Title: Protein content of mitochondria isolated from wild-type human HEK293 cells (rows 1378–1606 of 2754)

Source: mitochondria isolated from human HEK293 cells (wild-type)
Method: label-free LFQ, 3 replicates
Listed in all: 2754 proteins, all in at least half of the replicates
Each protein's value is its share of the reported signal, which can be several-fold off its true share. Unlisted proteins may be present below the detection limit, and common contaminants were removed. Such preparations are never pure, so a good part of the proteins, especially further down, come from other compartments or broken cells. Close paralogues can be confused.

LEMD2 (LEM domain-containing protein 2) [Q8NC56]: 74 ppm, known location: nucleus and cytoplasm; PIP5K1A (Phosphatidylinositol 4-phosphate 5-kinase type-1 alpha) [Q99755]: 73 ppm, known location: cell membrane and cytoplasm; DYNLRB1 (Dynein light chain roadblock-type 1) [Q9NP97]: 73 ppm, known location: cytoplasm and cytoskeleton; ACTN1 (Alpha-actinin-1) [P12814]: 73 ppm, known location: cytoplasm and cytoskeleton; RAP2A (Ras-related protein Rap-2a) [P10114]: 73 ppm, seen in 2 of 3, known location: midbody and cell projection; RHOT1 (Mitochondrial Rho GTPase 1) [Q8IXI2]: 72 ppm, known location: mitochondrion; AMFR (E3 ubiquitin-protein ligase AMFR) [Q9UKV5]: 72 ppm, known location: endoplasmic reticulum; LSG1 (Large subunit GTPase 1 homolog) [Q9H089]: 72 ppm, known location: cytoplasm and endoplasmic reticulum; BAIAP2L1 (BAR/IMD domain-containing adapter protein 2-like 1) [Q9UHR4]: 72 ppm, known location: cytoplasm and cytoskeleton; WDR1 (WD repeat-containing protein 1) [O75083]: 72 ppm, known location: cytoplasm and cytoskeleton; MYO18A (Unconventional myosin-XVIIIa) [Q92614]: 72 ppm, known location: Golgi and cytoplasm; FADS2 (Acyl-CoA 6-desaturase) [O95864]: 71 ppm, known location: endoplasmic reticulum; RER1 (Protein RER1) [O15258]: 71 ppm, known location: Golgi; APLP2 (Amyloid beta precursor like protein 2) [Q06481]: 71 ppm, known location: cell membrane and nucleus; PIN4 (Peptidyl-prolyl cis-trans isomerase NIMA-interacting 4) [Q9Y237]: 71 ppm, known location: nucleus and nucleolus; FOXRED1 (FAD-dependent oxidoreductase domain-containing protein 1) [Q96CU9]: 71 ppm, known location: mitochondrion; PEX3 (Peroxisomal biogenesis factor 3) [P56589]: 71 ppm, known location: peroxisome; UFM1 (Ubiquitin-fold modifier 1) [P61960]: 70 ppm, known location: nucleus and cytoplasm; BTF3 (Transcription factor BTF3) [P20290]: 70 ppm, known location: cytoplasm and nucleus; SNX3 (Sorting nexin-3) [O60493]: 70 ppm, known location: early endosome and cytoplasmic vesicle; ARHGDIA (Rho GDP-dissociation inhibitor 1) [P52565]: 70 ppm, known location: cytoplasm; RAB11FIP1 (Rab11 family-interacting protein 1) [Q6WKZ4]: 70 ppm, known location: recycling endosome and cytoplasmic vesicle; FSCN1 (Fascin) [Q16658]: 69 ppm, known location: cytoplasm and cytosol; RPL36AL/RPL36A (Ribosomal protein eL42-like) [Q969Q0]: 69 ppm, seen in 2 of 3, known location: cytoplasm; PSIP1 (PC4 and SFRS1-interacting protein) [O75475]: 69 ppm, known location: nucleus; SLIT2 (Slit homolog 2 protein) [O94813]: 69 ppm, known location: secreted; MRPS24 (Small ribosomal subunit protein uS3m) [Q96EL2]: 69 ppm, known location: mitochondrion; ATP6V0D1 (V-type proton ATPase subunit d 1) [P61421]: 69 ppm, known location: membrane and lysosome; DCTN2 (Dynactin subunit 2) [Q13561]: 69 ppm, known location: cytoplasm and cytoskeleton; TOR1A (Torsin-1A) [O14656]: 68 ppm, known location: endoplasmic reticulum and nucleus.
PSAT1 (Phosphoserine aminotransferase) [Q9Y617]: 68 ppm; TFB1M (Dimethyladenosine transferase 1, mitochondrial) [Q8WVM0]: 68 ppm, known location: mitochondrion; TPT1 (Translationally-controlled tumor protein) [P13693]: 68 ppm, known location: cytoplasm; C8orf82 (UPF0598 protein C8orf82) [Q6P1X6]: 68 ppm; ROMO1 (Reactive oxygen species modulator 1) [P60602]: 68 ppm, known location: mitochondrion; TMEM11 (Transmembrane protein 11, mitochondrial) [P17152]: 68 ppm, known location: mitochondrion; ALAS1 (5-aminolevulinate synthase, non-specific, mitochondrial) [P13196]: 68 ppm, known location: mitochondrion; PIGS (GPI-anchor transamidase component PIGS) [Q96S52]: 68 ppm, known location: endoplasmic reticulum; RPL38 (Large ribosomal subunit protein eL38) [P63173]: 67 ppm, known location: cytoplasm; CD320 (CD320 antigen) [Q9NPF0]: 67 ppm, known location: cell membrane; SPTLC2 (Serine palmitoyltransferase 2) [O15270]: 67 ppm, known location: endoplasmic reticulum; ERH (Enhancer of rudimentary homolog) [P84090]: 67 ppm, known location: nucleus; ISCA1 (Iron-sulfur cluster assembly 1 homolog, mitochondrial) [Q9BUE6]: 67 ppm, known location: mitochondrion; IGF2BP2 (Insulin-like growth factor 2 mRNA-binding protein 2) [Q9Y6M1]: 67 ppm, known location: nucleus and cytoplasm; PIGT (GPI-anchor transamidase component PIGT) [Q969N2]: 67 ppm, known location: endoplasmic reticulum; UBQLN1 (Ubiquilin-1) [Q9UMX0]: 67 ppm, known location: cytoplasm and nucleus; BNIP1 (Vesicle transport protein SEC20) [Q12981]: 67 ppm, known location: endoplasmic reticulum and mitochondrion; SOAT1 (Sterol O-acyltransferase 1) [P35610]: 67 ppm, known location: endoplasmic reticulum; CGN (Cingulin) [Q9P2M7]: 67 ppm, known location: cell junction and tight junction; LACTB (Serine beta-lactamase-like protein LACTB, mitochondrial) [P83111]: 66 ppm, known location: mitochondrion; BID (BH3-interacting domain death agonist) [P55957]: 66 ppm, known location: cytoplasm and mitochondrion; KIDINS220 (Kinase D-interacting substrate of 220 kDa) [Q9ULH0]: 66 ppm, known location: membrane and late endosome; CBR1 (Carbonyl reductase [NADPH] 1) [P16152]: 66 ppm, known location: cytoplasm; GNB4 (Guanine nucleotide-binding protein subunit beta-4) [Q9HAV0]: 66 ppm; ALDH1A2 (Retinal dehydrogenase 2) [O94788]: 66 ppm, known location: cytoplasm; PSMD11 (26S proteasome non-ATPase regulatory subunit 11) [O00231]: 66 ppm, known location: nucleus and cytoplasm; CCDC124 (Coiled-coil domain-containing protein 124) [Q96CT7]: 66 ppm, seen in 2 of 3, known location: cytoplasm and cytoskeleton; MTFP1 (Mitochondrial fission process protein 1) [Q9UDX5]: 66 ppm, known location: mitochondrion; ELOC (Elongin-C) [Q15369]: 66 ppm, known location: nucleus; FKBP2 (Peptidyl-prolyl cis-trans isomerase FKBP2) [P26885]: 66 ppm, known location: endoplasmic reticulum.
TWNK (Twinkle mtDNA helicase) [Q96RR1]: 65 ppm, known location: mitochondrion; ARMC1 (Armadillo repeat-containing protein 1) [Q9NVT9]: 65 ppm, known location: cytoplasm and mitochondrion; YWHAH (14-3-3 protein eta) [Q04917]: 65 ppm; FNDC3A (Fibronectin type-III domain-containing protein 3A) [Q9Y2H6]: 65 ppm, known location: Golgi; CNPY3 (Protein canopy homolog 3) [Q9BT09]: 65 ppm, known location: endoplasmic reticulum; EWSR1 (RNA-binding protein EWS) [Q01844]: 65 ppm, known location: nucleus and cytoplasm; SEPTIN9 (Septin-9) [Q9UHD8]: 65 ppm, known location: cytoplasm and cytoskeleton; AP1B1 (AP-1 complex subunit beta-1) [Q10567]: 65 ppm, known location: Golgi and cytoplasmic vesicle; MTARC2 (Mitochondrial amidoxime reducing component 2) [Q969Z3]: 65 ppm, known location: mitochondrion and peroxisome; UFSP2 (Ufm1-specific protease 2) [Q9NUQ7]: 65 ppm, known location: endoplasmic reticulum and cytoplasm; ASNS (Asparagine synthetase [glutamine-hydrolyzing]) [P08243]: 64 ppm; VAMP7 (Vesicle-associated membrane protein 7) [P51809]: 64 ppm, known location: cytoplasmic vesicle and secretory vesicle membrane; SDHAF2 (Succinate dehydrogenase assembly factor 2, mitochondrial) [Q9NX18]: 64 ppm, known location: mitochondrion; KIF14 (Kinesin-like protein KIF14) [Q15058]: 64 ppm, known location: nucleus and cytoplasm; MTPN (Myotrophin) [P58546]: 64 ppm, known location: cytoplasm and nucleus; PCCA (Propionyl-CoA carboxylase alpha chain, mitochondrial) [P05165]: 64 ppm, known location: mitochondrion; HSPH1 (Heat shock protein 105 kDa) [Q92598]: 64 ppm, known location: cytoplasm; ADGRE5 (Adhesion G protein-coupled receptor E5) [P48960]: 64 ppm, known location: cell membrane and secreted; IDI1 (Isopentenyl-diphosphate Delta-isomerase 1) [Q13907]: 64 ppm, known location: peroxisome; ERGIC3 (Endoplasmic reticulum-Golgi intermediate compartment protein 3) [Q9Y282]: 64 ppm, seen in 2 of 3, known location: endoplasmic reticulum and Golgi; PRPF8 (Pre-mRNA-processing-splicing factor 8) [Q6P2Q9]: 64 ppm, known location: nucleus; PYURF (Protein preY, mitochondrial) [Q96I23]: 64 ppm, known location: mitochondrion; LMF2 (Lipase maturation factor 2) [Q9BU23]: 64 ppm, known location: endoplasmic reticulum; SLC30A9 (Proton-coupled zinc antiporter SLC30A9, mitochondrial) [Q6PML9]: 63 ppm, known location: mitochondrion and nucleus; DNAJB12 (DnaJ homolog subfamily B member 12) [Q9NXW2]: 63 ppm, known location: endoplasmic reticulum and nucleus; AFDN (Afadin) [P55196]: 63 ppm, known location: cell junction and adherens junction; RCC1L (RCC1-like G exchanging factor-like protein) [Q96I51]: 63 ppm, seen in 2 of 3, known location: mitochondrion; TYMS (Thymidylate synthase) [P04818]: 63 ppm, known location: nucleus and cytoplasm; MICOS13 (MICOS complex subunit MIC13) [Q5XKP0]: 63 ppm, seen in 2 of 3, known location: mitochondrion; BAX (Apoptosis regulator BAX) [Q07812]: 63 ppm, known location: mitochondrion and cytoplasm.
DYNC1I2 (Cytoplasmic dynein 1 intermediate chain 2) [Q13409]: 63 ppm, known location: cytoplasm and cytoskeleton; IGF1R (Insulin-like growth factor 1 receptor) [P08069]: 63 ppm, known location: cell membrane; SCAMP1 (Secretory carrier-associated membrane protein 1) [O15126]: 63 ppm, known location: Golgi and recycling endosome membrane; RPS24 (Small ribosomal subunit protein eS24) [P62847]: 63 ppm, known location: cytoplasm and nucleus; PSMB2 (Proteasome subunit beta type-2) [P49721]: 63 ppm, known location: cytoplasm and nucleus; STX8 (Syntaxin-8) [Q9UNK0]: 62 ppm, known location: membrane; YTHDF2 (YTH domain-containing family protein 2) [Q9Y5A9]: 62 ppm, known location: cytoplasm and cytosol; MRPL52 (Large ribosomal subunit protein mL52) [Q86TS9]: 62 ppm, seen in 2 of 3, known location: mitochondrion; SRSF3 (Serine/arginine-rich splicing factor 3) [P84103]: 62 ppm, known location: nucleus and cytoplasm; DHRS7 (Dehydrogenase/reductase SDR family member 7) [Q9Y394]: 62 ppm, known location: endoplasmic reticulum; YWHAG (14-3-3 protein gamma) [P61981]: 62 ppm, known location: cytoplasm and cytosol; GPC4 (Glypican-4) [O75487]: 62 ppm, known location: cell membrane and secreted; UBXN4 (UBX domain-containing protein 4) [Q92575]: 62 ppm, known location: endoplasmic reticulum and nucleus; EPS15L1 (Epidermal growth factor receptor substrate 15-like 1) [Q9UBC2]: 62 ppm, known location: cell membrane and nucleus; CNN3 (Calponin-3) [Q15417]: 62 ppm; CDKAL1 (Threonylcarbamoyladenosine tRNA methylthiotransferase) [Q5VV42]: 61 ppm, known location: endoplasmic reticulum; DRG1 (Developmentally-regulated GTP-binding protein 1) [Q9Y295]: 61 ppm, known location: nucleus and cytoplasm; CMC2 (COX assembly mitochondrial protein 2 homolog) [Q9NRP2]: 61 ppm, seen in 2 of 3, known location: mitochondrion; SPINT2 (Kunitz-type protease inhibitor 2) [O43291]: 61 ppm, known location: cell membrane and cytoplasm; ACTR2 (Actin-related protein 2) [P61160]: 61 ppm, known location: cytoplasm and cytoskeleton; CSNK2B (Casein kinase II subunit beta) [P67870]: 61 ppm, known location: nucleus; SEC23B (Protein transport protein Sec23B) [Q15437]: 61 ppm, known location: cytoplasmic vesicle and copii-coated vesicle membrane; MRPL33 (Large ribosomal subunit protein bL33m) [O75394]: 61 ppm, known location: mitochondrion; SGPL1 (Sphingosine-1-phosphate lyase 1) [O95470]: 60 ppm, known location: endoplasmic reticulum; B3GAT3 (Galactosylgalactosylxylosylprotein 3-beta-glucuronosyltransferase 3) [O94766]: 60 ppm, known location: Golgi; RAB23 (Ras-related protein Rab-23) [Q9ULC3]: 60 ppm, known location: cell membrane and cytoplasm; F11R (Junctional adhesion molecule A) [Q9Y624]: 60 ppm, known location: cell junction and tight junction; COA5 (Cytochrome c oxidase assembly factor 5) [Q86WW8]: 60 ppm; NAMPT (Nicotinamide phosphoribosyltransferase) [P43490]: 60 ppm, known location: nucleus and cytoplasm; TMEM126A (Transmembrane protein 126A) [Q9H061]: 60 ppm, known location: mitochondrion.
PACSIN3 (Protein kinase C and casein kinase substrate in neurons protein 3) [Q9UKS6]: 60 ppm, known location: cytoplasm and cell membrane; MAN1A1 (Mannosyl-oligosaccharide 1,2-alpha-mannosidase IA) [P33908]: 60 ppm, known location: Golgi; EIF1 (Eukaryotic translation initiation factor 1) [P41567]: 60 ppm, known location: cytoplasm; PDK2 ([Pyruvate dehydrogenase (acetyl-transferring)] kinase isozyme 2, mitochondrial) [Q15119]: 60 ppm, known location: mitochondrion; CLIC1 (Chloride intracellular channel protein 1) [O00299]: 60 ppm, known location: nucleus and cytoplasm; RPS16 (Small ribosomal subunit protein uS9) [P62249]: 60 ppm, known location: cytoplasm and nucleus; PRKACA/PRKACB (cAMP-dependent protein kinase catalytic subunit alpha) [P17612]: 60 ppm, known location: cytoplasm and cell membrane; STK26 (Serine/threonine-protein kinase 26) [Q9P289]: 59 ppm, known location: cytoplasm and Golgi; LIPA (Lysosomal acid lipase/cholesteryl ester hydrolase) [P38571]: 59 ppm, known location: lysosome; GPRIN1 (G protein-regulated inducer of neurite outgrowth 1) [Q7Z2K8]: 59 ppm, known location: cell membrane and cell projection; ZW10 (Centromere/kinetochore protein zw10 homolog) [O43264]: 59 ppm, known location: cytoplasm and endoplasmic reticulum; SCAMP2 (Secretory carrier-associated membrane protein 2) [O15127]: 59 ppm, known location: Golgi and recycling endosome membrane; SLC25A15 (Mitochondrial ornithine transporter 1) [Q9Y619]: 59 ppm, known location: mitochondrion; ERLIN1 (Erlin-1) [O75477]: 59 ppm, known location: endoplasmic reticulum; EXOG (Nuclease EXOG, mitochondrial) [Q9Y2C4]: 59 ppm, known location: mitochondrion; SMC2 (Structural maintenance of chromosomes protein 2) [O95347]: 59 ppm, known location: nucleus and cytoplasm; MIA2 (Melanoma inhibitory activity protein 2) [Q96PC5]: 58 ppm, known location: endoplasmic reticulum; MXRA7 (Matrix-remodeling-associated protein 7) [P84157]: 58 ppm, known location: membrane; HIP1 (Huntingtin-interacting protein 1) [O00291]: 58 ppm, known location: cytoplasm and nucleus; RPL37A (Large ribosomal subunit protein eL43) [P61513]: 58 ppm, known location: cytoplasm; LCP1 (Plastin-2) [P13796]: 58 ppm, known location: cytoplasm and cytoskeleton; PLXNA1 (Plexin-A1) [Q9UIW2]: 58 ppm, known location: cell membrane; PTPN13 (Tyrosine-protein phosphatase non-receptor type 13) [Q12923]: 58 ppm, known location: cytoplasm and cytoskeleton; RAI14 (Ankycorbin) [Q9P0K7]: 58 ppm, known location: cytoplasm and cytoskeleton; GSTO1 (Glutathione S-transferase omega-1) [P78417]: 58 ppm, known location: cytoplasm and cytosol; MINPP1 (Multiple inositol polyphosphate phosphatase 1) [Q9UNW1]: 58 ppm, known location: endoplasmic reticulum and secreted; TMOD3 (Tropomodulin-3) [Q9NYL9]: 58 ppm, known location: cytoplasm and cytoskeleton; SARS1 (Serine--tRNA ligase, cytoplasmic) [P49591]: 58 ppm, known location: cytoplasm and nucleus; PSMC2 (26S proteasome regulatory subunit 7) [P35998]: 58 ppm, known location: cytoplasm; CHCHD10 (Coiled-coil-helix-coiled-coil-helix domain-containing protein 10, mitochondrial) [Q8WYQ3]: 58 ppm, seen in 2 of 3, known location: mitochondrion.
LMNA (Prelamin-A/C) [P02545]: 58 ppm, known location: nucleus and nucleoplasm; NUP88 (Nuclear pore complex protein Nup88) [Q99567]: 57 ppm, known location: nucleus and nuclear pore complex; AGFG1 (Arf-GAP domain and FG repeat-containing protein 1) [P52594]: 57 ppm, known location: nucleus and cytoplasmic vesicle; ALDOC (Fructose-bisphosphate aldolase C) [P09972]: 57 ppm; PSMA1 (Proteasome subunit alpha type-1) [P25786]: 57 ppm, known location: cytoplasm and nucleus; MTO1 (5-taurinomethyluridine-[tRNA] synthase subunit MTO1, mitochondrial) [Q9Y2Z2]: 57 ppm, known location: mitochondrion; ADAM15 (Disintegrin and metalloproteinase domain-containing protein 15) [Q13444]: 57 ppm, known location: endomembrane system and cell junction; CHCHD1 (Small ribosomal subunit protein mS37) [Q96BP2]: 56 ppm, seen in 2 of 3, known location: mitochondrion and nucleus; CSNK2A1/CSNK2A3 (Casein kinase II subunit alpha) [P68400]: 56 ppm, known location: nucleus; TXNDC15 (Thioredoxin domain-containing protein 15) [Q96J42]: 56 ppm, known location: cell projection and cilium membrane; ADD3 (Gamma-adducin) [Q9UEY8]: 56 ppm, known location: cytoplasm and cytoskeleton; BUB3 (Mitotic checkpoint protein BUB3) [O43684]: 56 ppm, known location: nucleus and chromosome; LONP2 (Lon protease homolog 2, peroxisomal) [Q86WA8]: 56 ppm, known location: peroxisome; DPM3 (Dolichol-phosphate mannosyltransferase subunit 3) [Q9P2X0]: 56 ppm, known location: endoplasmic reticulum; DNAJC5 (DnaJ homolog subfamily C member 5) [Q9H3Z4]: 56 ppm, seen in 2 of 3, known location: cytoplasm and cytosol; DST (Dystonin) [Q03001]: 55 ppm, known location: cytoplasm and cytoskeleton; ACBD5 (Acyl-CoA-binding domain-containing protein 5) [Q5T8D3]: 55 ppm, known location: peroxisome; ABCC1 (Multidrug resistance-associated protein 1) [P33527]: 55 ppm, known location: cell membrane and basolateral cell membrane; DNAJA2 (DnaJ homolog subfamily A member 2) [O60884]: 55 ppm, known location: membrane; ELMOD2 (ELMO domain-containing protein 2) [Q8IZ81]: 55 ppm; GCAT (2-amino-3-ketobutyrate coenzyme A ligase, mitochondrial) [O75600]: 55 ppm, known location: mitochondrion and nucleus; OLA1 (Obg-like ATPase 1) [Q9NTK5]: 55 ppm, known location: cytoplasm and nucleus; CNTN1 (Contactin-1) [Q12860]: 55 ppm, known location: cell membrane; TARDBP (TAR DNA-binding protein 43) [Q13148]: 55 ppm, known location: nucleus and cytoplasm; ANXA7 (Annexin A7) [P20073]: 55 ppm; SLC19A1 (Reduced folate transporter) [P41440]: 55 ppm, known location: cell membrane and apical cell membrane; UBE2D3/UBE2D2 (Ubiquitin-conjugating enzyme E2 D3) [P61077]: 55 ppm, known location: cell membrane and endosome membrane; ABCB1 (ATP-dependent translocase ABCB1) [P08183]: 55 ppm, known location: cell membrane and apical cell membrane; SMIM20 (Small integral membrane protein 20) [Q8N5G0]: 55 ppm, known location: mitochondrion and secreted; SF3A1 (Splicing factor 3A subunit 1) [Q15459]: 55 ppm, known location: nucleus.
NUMA1 (Nuclear mitotic apparatus protein 1) [Q14980]: 55 ppm, known location: nucleus and nucleoplasm; LUZP1 (Leucine zipper protein 1) [Q86V48]: 55 ppm, known location: cytoplasm and cytoskeleton; MPRIP (Myosin phosphatase Rho-interacting protein) [Q6WCQ1]: 55 ppm, known location: cytoplasm and cytoskeleton; MYDGF (Myeloid-derived growth factor) [Q969H8]: 55 ppm, known location: secreted and endoplasmic reticulum; METAP2 (Methionine aminopeptidase 2) [P50579]: 54 ppm, known location: cytoplasm; SFT2D3 (Vesicle transport protein SFT2C) [Q587I9]: 54 ppm, known location: membrane; EDC4 (Enhancer of mRNA-decapping protein 4) [Q6P2E9]: 54 ppm, known location: cytoplasm and p-body; CENPF (Centromere protein F) [P49454]: 54 ppm, known location: cytoplasm and perinuclear region; MT-CO3 (Cytochrome c oxidase subunit 3) [P00414]: 54 ppm, seen in 2 of 3, known location: mitochondrion; ACTR1A (Alpha-centractin) [P61163]: 54 ppm, known location: cytoplasm and cytoskeleton; CTSA (Lysosomal protective protein) [P10619]: 54 ppm, known location: lysosome; ITGA6 (Integrin alpha-6) [P23229]: 54 ppm, known location: cell membrane; ERMP1 (Endoplasmic reticulum metallopeptidase 1) [Q7Z2K6]: 54 ppm, known location: endoplasmic reticulum; CCDC134 (Coiled-coil domain-containing protein 134) [Q9H6E4]: 54 ppm, known location: endoplasmic reticulum and secreted; ENPEP (Glutamyl aminopeptidase) [Q07075]: 53 ppm, known location: cell membrane; EMB (Embigin) [Q6PCB8]: 53 ppm, known location: cell membrane and synapse; MTG1 (Mitochondrial ribosome-associated GTPase 1) [Q9BT17]: 53 ppm, known location: mitochondrion; CSTB (Cystatin-B) [P04080]: 53 ppm, known location: cytoplasm and nucleus; CAD (Multifunctional protein CAD) [P27708]: 53 ppm, known location: cytoplasm and nucleus; IGF2BP3 (Insulin-like growth factor 2 mRNA-binding protein 3) [O00425]: 53 ppm, known location: nucleus and cytoplasm; LGMN (Legumain) [Q99538]: 53 ppm, known location: lysosome; NAPG (Gamma-soluble NSF attachment protein) [Q99747]: 53 ppm, known location: membrane and Golgi; EIF4E (Eukaryotic translation initiation factor 4E) [P06730]: 53 ppm, known location: cytoplasm and p-body; SFXN2 (Sideroflexin-2) [Q96NB2]: 53 ppm, known location: mitochondrion; EIF2S1 (Eukaryotic translation initiation factor 2 subunit 1) [P05198]: 53 ppm, known location: cytoplasm and stress granule; BOLA3 (BolA-like protein 3) [Q53S33]: 53 ppm, known location: mitochondrion; DNMT1 (DNA (cytosine-5)-methyltransferase 1) [P26358]: 53 ppm, known location: nucleus; ACSF2 (Medium-chain acyl-CoA ligase ACSF2, mitochondrial) [Q96CM8]: 53 ppm, known location: mitochondrion; RHOB (Rho-related GTP-binding protein RhoB) [P62745]: 52 ppm, known location: late endosome membrane and cell membrane; MRE11 (Double-strand break repair protein MRE11) [P49959]: 52 ppm, known location: nucleus and chromosome.
LRRC8A (Volume-regulated anion channel subunit LRRC8A) [Q8IWT6]: 52 ppm, known location: cell membrane and lysosome; NUP54 (Nucleoporin p54) [Q7Z3B4]: 52 ppm, known location: nucleus and nuclear pore complex; SUMF2 (Inactive C-alpha-formylglycine-generating enzyme 2) [Q8NBJ7]: 52 ppm, known location: endoplasmic reticulum; PTPRG (Receptor-type tyrosine-protein phosphatase gamma) [P23470]: 52 ppm, known location: membrane; QPCTL (Glutaminyl-peptide cyclotransferase-like protein) [Q9NXS2]: 52 ppm, known location: Golgi; UFC1 (Ubiquitin-fold modifier-conjugating enzyme 1) [Q9Y3C8]: 52 ppm; CSNK1G3 (Casein kinase I isoform gamma-3) [Q9Y6M4]: 52 ppm, known location: cytoplasm; GNAQ (Guanine nucleotide-binding protein G(q) subunit alpha) [P50148]: 52 ppm, seen in 2 of 3, known location: cell membrane and Golgi; KLC2 (Kinesin light chain 2) [Q9H0B6]: 52 ppm, known location: cytoplasm and cytoskeleton; FUCA2 (Plasma alpha-L-fucosidase) [Q9BTY2]: 52 ppm, known location: secreted; ABCF1 (ATP-binding cassette sub-family F member 1) [Q8NE71]: 52 ppm, known location: cytoplasm and nucleus; SAFB (Scaffold attachment factor B1) [Q15424]: 52 ppm, known location: nucleus; DCTN1 (Dynactin subunit 1) [Q14203]: 52 ppm, known location: cytoplasm and cytoskeleton; CD46 (Membrane cofactor protein) [P15529]: 52 ppm, known location: cytoplasmic vesicle and secretory vesicle; ENPP4 (Bis(5'-adenosyl)-triphosphatase ENPP4) [Q9Y6X5]: 52 ppm, known location: cell membrane; PRPS1 (Ribose-phosphate pyrophosphokinase 1) [P60891]: 52 ppm; PREPL (Prolyl endopeptidase-like) [Q4J6C6]: 51 ppm, known location: cytoplasm and cytosol; SRSF6/SRSF4 (Serine/arginine-rich splicing factor 6) [Q13247]: 51 ppm, known location: nucleus; RNASET2 (Ribonuclease T2) [O00584]: 51 ppm, known location: secreted and lysosome.